## Mus musculus Slc30a7, Zinc transporter 7

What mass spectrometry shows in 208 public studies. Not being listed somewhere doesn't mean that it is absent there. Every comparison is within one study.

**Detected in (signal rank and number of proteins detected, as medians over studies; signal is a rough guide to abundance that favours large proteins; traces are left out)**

  liver-recruited macrophages — #780 of 4600 (1 study)
  intestinal epithelial cells — #1300 of 7300 (1 study)
  cancer-associated fibroblasts — #1300 of 5500 (1 study)
  T-cell blasts — #1100 of 4100 (1 study)
  pancreatic islets — #1600 of 5900 (5 studies, 1100 to 3600)
  cultured microglia — #1800 of 7000 (1 study)
  paw skin — #1900 of 6900 (2 studies, 1700 to 2000)
  spinal cord macrophages — #2200 of 8400 (1 study)
  oocytes — #1700 of 4800 (2 studies, 1100 to 2200)
  MIN6 cells — #2200 of 8300 (1 study)
  splenic red pulp macrophages — #2000 of 6400 (1 study)
  large intestine — #2200 of 7300 (1 study)
  brain endothelial cells — #1900 of 4900 (2 studies, 1800 to 1900)
  calvarial osteoblasts — #1900 of 4800 (1 study)
  pancreas — #2300 of 7000 (3 studies, 1200 to 3000)
  hepatoma cells — #2500 of 8600 (1 study)
  small intestine epithelium — #1800 of 4200 (2 studies, 1500 to 2000)
  colon — #2500 of 8200 (4 studies, 1600 to 3300)
  γδT17 cells — #2200 of 6100 (1 study)
  embryonic fibroblasts — #2300 of 6400 (14 studies, middle half 1700 to 3200)
  peritoneal macrophages — #2400 of 6800 (1 study)
  proximal colon — #2300 of 5900 (1 study)
  fibroblasts — #2800 of 7900 (1 study)
  distal colon — #2400 of 6000 (1 study)
  jejunum — #2300 of 5400 (3 studies, 1200 to 4200)
  hematopoietic progenitor cells — #2500 of 6600 (1 study)
  bone marrow-derived macrophages (Mus musculus with Mycobacterium avium) — #1500 of 2100 (1 study)
  prostate — #1800 of 3100 (2 studies)
  kidney glomerulus — #3000 of 8800 (1 study)
  subcutaneous adipose tissue — #3000 of 8700 (1 study)
  podocytes — #2800 of 7400 (1 study)
  stomach — #2900 of 7700 (3 studies, 2200 to 3100)
  bone marrow-derived dendritic cells — #1800 of 2900 (2 studies, 1700 to 1800)
  ileum — #2600 of 6100 (1 study)
  pericytes — #2300 of 5000 (1 study)
  bone marrow-derived macrophages — #2700 of 6300 (5 studies, 2100 to 5200)
  marginal zone B cells — #2400 of 4900 (1 study)
  splenic marginal zone B cells — #2400 of 4900 (1 study)
  bone marrow-derived dendritic cells (Mus musculus with Murine coronavirus) — #1700 of 2600 (1 study)
  microglia — #2900 of 7000 (5 studies, 1900 to 6400)
  Hepa 1-6 cells — #2700 of 6100 (2 studies, 960 to 4500)
  T cells — #3000 of 7400 (1 study)
  tenocytes — #2800 of 6200 (1 study)
  saliva — #1900 of 2700 (1 study)
  sublingual gland — #2200 of 3900 (1 study)
  visceral adipose tissue — #3300 of 8700 (1 study)
  cardiomyocytes — #2700 of 5500 (1 study)
  bone marrow neutrophils — #2400 of 4200 (1 study)
  lung — #3000 of 7000 (9 studies, middle half 2500 to 3300)
  gastric epithelial cells — #2400 of 4400 (1 study)
  submandibular gland — #2300 of 3900 (1 study)
  RAW264.7 cells — #2700 of 5300 (3 studies, 2500 to 3000)
  thoracic aorta — #3300 of 7900 (1 study)
  MEF cells — #2700 of 5100 (1 study)
  spinal cord stem cell cultures — #3300 of 7700 (1 study)
  small intestine — #3200 of 6900 (1 study)
  activated CD4+ T cells — #2600 of 4600 (2 studies, 2200 to 3000)
  sperm — #2500 of 4200 (1 study)
  BV-2 cells — #3200 of 7100 (2 studies, 2700 to 3800)
  colon (Mus musculus with Citrobacter rodentium) — #2700 of 4700 (1 study)
  cytotoxic T cells — #3200 of 6600 (5 studies, 3200 to 3700)
  naive CD4+ T cells — #2400 of 3800 (1 study)
  gonadal adipose tissue — #3200 of 6400 (1 study)
  immortalized bone marrow-derived macrophages — #3100 of 6300 (1 study)
  NIH-3T3 cells — #3000 of 5800 (4 studies, 2000 to 4500)
  J774A.1 cells — #3100 of 5900 (1 study)
  CD4+ T cells — #3600 of 7200 (4 studies, 1700 to 4700)
  Hoxb8-derived neutrophils — #2600 of 3900 (1 study)
  cortical cultures (Mus musculus with Human alphaherpesvirus 1) — #2700 of 4100 (1 study)
  cardiac outflow tract — #3300 of 6200 (1 study)
  glomerular endothelial cells — #2700 of 4000 (1 study)
  MH22a cells — #3400 of 6300 (1 study)
  small cell lung cancer cells — #3200 of 5700 (1 study)
  CD8+ T cells — #3500 of 6700 (7 studies, 2600 to 4200)
  immortalized macrophages — #3000 of 4900 (1 study)
  Paneth cells (Mus musculus with Salmonella enterica) — #2900 of 4600 (1 study)
  glomeruli — #4300 of 9700 (1 study)
  muscle stem cells — #3300 of 5900 (2 studies, 2900 to 3700)
  pancreatic cancer cells — #3700 of 7100 (1 study)
  cortical cultures — #2900 of 4200 (1 study)
  IMG microglial cells — #3900 of 7700 (2 studies, 3700 to 4000)
  subcutaneous white adipose tissue — #3400 of 5900 (2 studies)
  liver — #3400 of 5700 (32 studies, middle half 2800 to 3800)
  primary neurons — #4300 of 9200 (1 study)
  spinal cord neural stem cells — #3300 of 5400 (1 study)
  gonadal white adipocytes — #3900 of 7600 (1 study)
  lung fibroblasts — #3800 of 7100 (1 study)
  sciatic nerve — #3800 of 7100 (2 studies, 3800 to 3900)
  embryonic stem cells — #3300 of 5200 (2 studies, 2700 to 3900)
  Paneth cells — #3100 of 4600 (1 study)
  colon epithelium (Mus musculus with Citrobacter rodentium) — #3700 of 6300 (1 study)
  kidney — #3700 of 6300 (8 studies, middle half 2900 to 4400)
  pancreatic cancer organoids — #3400 of 5100 (1 study)
  cortical astrocytes — #3800 of 6500 (1 study)
  ovary — #4200 of 7900 (1 study)
  intestinal organoids — #3500 of 5300 (2 studies, 2800 to 4200)
  colon epithelial cells — #3300 of 4700 (5 studies, 1800 to 5300)
  bone marrow — #4200 of 7600 (2 studies, 2900 to 5600)
  forebrain — #4300 of 7600 (1 study)
  mIMCD3 cells — #3600 of 5400 (1 study)
  dorsal root ganglion — #4600 of 8800 (2 studies, 3600 to 5700)
  MutuDC cells — #4000 of 6400 (1 study)
  hepatocytes — #4200 of 7100 (2 studies, 3400 to 5000)
  brown adipose tissue — #4400 of 7900 (1 study)
  spleen — #4600 of 8100 (7 studies, 2800 to 5200)
  liver sinusoidal endothelial cells — #4200 of 6500 (1 study)
  brain — #4400 of 7200 (4 studies, 3200 to 5400)
  kidney tubules — #4200 of 6600 (1 study)
  mast cells — #4300 of 6600 (1 study)
  adipose tissue — #4300 of 6500 (1 study)
  N9 microglia — #4300 of 6300 (1 study)
  cortical neurons — #5000 of 8600 (1 study)
  thymus — #4800 of 8000 (1 study)
  intestine — #4900 of 8000 (1 study)
  spermatogonia — #4800 of 7300 (1 study)
  testis — #5100 of 8500 (2 studies, 5100 to 5200)
  somites — #5000 of 7800 (1 study)
  anterior presomitic mesoderm — #5000 of 7800 (1 study)
  posterior presomitic mesoderm — #5000 of 7800 (1 study)
  thalamus — #5600 of 8800 (1 study)

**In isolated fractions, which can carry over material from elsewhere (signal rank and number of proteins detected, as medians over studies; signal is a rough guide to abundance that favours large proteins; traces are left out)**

  brain, extracellular vesicles — #270 of 3700 (1 study)
  lung, extracellular vesicles — #450 of 2600 (1 study)
  T-cell blasts, T-cell immunological synaptosomes — #510 of 3300 (1 study)
  T-cell blasts, exosomes — #500 of 3100 (1 study)
  brain microvessels, microvascular fragments — #1500 of 9100 (1 study)
  bone marrow, membranes — #1600 of 8500 (1 study)
  mesothelial cells, membranes — #1500 of 6000 (1 study)

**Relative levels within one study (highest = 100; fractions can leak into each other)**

  liver 100, kidney 65, brain 30
  large intestine 100, stomach 97, lung 94, spleen 68, down to kidney 27
  paw skin 100, dorsal root ganglion 49, sciatic nerve 27, dorsal spinal cord 25
  fractions of neural stem cells: nucleus 100, whole 97, cytosol 48
  fractions of 4T1 cells: motile vesicles 100, 2800 g pellet 92, blebbisomes 84, large extracellular vesicles 42, down to small extracellular vesicles 23

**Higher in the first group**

  LPS and IL-4 (24 h) vs naive, in CD19+ B cells sorted from lymph nodes of adult C57BL/6 mice: 2.1-fold (n=3)
  anti-CD40 + IL-4 (40 h) vs naive, in B cells purified from lymph nodes of adult C57BL/6 mice: 1.7-fold (n=3)
  anti-IgM + IL-4 (40 h) vs naive, in B cells purified from lymph nodes of adult C57BL/6 mice: 1.7-fold (n=3)
  Compound 27 Elovl1 inhibitor (5 days) vs vehicle, in cytoplasmic fraction of bone marrow cells from INR leukemic mice co-cultured with bone marrow endothelial cells: 1.7-fold (n=3)
  sorafenib vs DMSO, in C2C12 mouse myotubes: quantified only in Sorafenib (n=3)
  CRM12 C. rodentium-attached cells (6 dpi) vs uninfected, in EpCAM+ colonic epithelial cells sorted from distal colon of C57BL/6 mice: 1.4-fold (n=3)
  CYLD-deficient vs wild-type, day 3 of reprogramming, in mouse embryonic fibroblasts and early iPSC colonies during reprogramming with Yamanaka factors: 1.7-fold (n=3)
  72 h vs 0 h, in mouse embryonic stem cell-derived gastruloids: 1.8-fold (n=3)
  96 h vs 0 h, in mouse embryonic stem cell-derived gastruloids: 1.6-fold (n=3)
  120 h vs 0 h, in mouse embryonic stem cell-derived gastruloids: 1.6-fold (n=3)

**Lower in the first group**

  4 weeks vs 1 week of age, in brain of C57BL/6J mice: 2.6-fold (n=9)
  CD3/CD28 activation for 48 h vs non-stimulated, empty vector, in primary CD4+ T cells from mice transduced with an empty vector: 1.6-fold (n=4)
  CD3/CD28 stimulation for 48 h vs not stimulated, Foxk1 knockout, in CD8+ T cells from wild-type mice: 1.9-fold (n=4)
  Lonp1 siRNA knockdown (48 h) vs non-targeting siRNA, in immortalized mouse embryonic fibroblasts: 1.7-fold (n=3)
  tirapazamine-resistant subline (kept in 5 µM tirapazamine) vs parental line, in mouse MH22a hepatoma cells: 1.3-fold (n=3)
  Tmed6 knockdown vs control, in mouse MIN6 pancreatic beta-cells: 1.5-fold (n=4)
  postnatal day 10 vs day 5, in oocytes isolated from mouse ovaries: 1.7-fold (n=6)

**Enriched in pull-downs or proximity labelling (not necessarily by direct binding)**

  10 µM sterculic acid vs vehicle, both after 100 ng/mL LPS for 24 h, in streptavidin pull-downs of biotin-tetrazine clicked proteins from mouse DC2.4 dendritic cells: 2.4-fold (n=3)

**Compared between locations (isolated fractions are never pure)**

  MoVes vs small EVs, in extracellular vesicles from mouse 4T1 breast cancer cells: 5-fold higher (n=3)
  MoVes vs large EVs, in extracellular vesicles from mouse 4T1 breast cancer cells: 2.1-fold higher (n=3)
  brain capillary fraction vs whole brain lysate, in Mus musculus: 3.2-fold higher (n=4)
  isolated brain endothelial cells vs full brain tissue, in Mus musculus: 5.7-fold higher (n=4)
  dorsal spinal cord vs dorsal root ganglia, in Mus musculus: 1.8-fold lower (n=6)
  kidney vs brain, in Mus musculus: 2.1-fold higher (n=2)
  liver vs brain, in Mus musculus: 3.3-fold higher (n=2)
  nucleus vs cytosol, in mouse neural stem cells: 2.1-fold higher (n=4)
  TIS vs parental cell lysate, in Mus musculus T-cell blasts: 4.6-fold higher (n=3)
  exosomes vs parental cell lysate, in Mus musculus T-cell blasts: 6.5-fold higher (n=3)
  TIS vs parental cell lysate, in Mus musculus T-cell blasts: 9.1-fold higher (n=3)

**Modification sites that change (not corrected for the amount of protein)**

  S35 phosphorylation (Q9JKN1): HBSS starvation (1 h) vs fed DMEM, in ULK1-re-expressing cells, in ULK1/ULK2 double knockout mouse embryonic fibroblasts: 2.1-fold higher (n=5)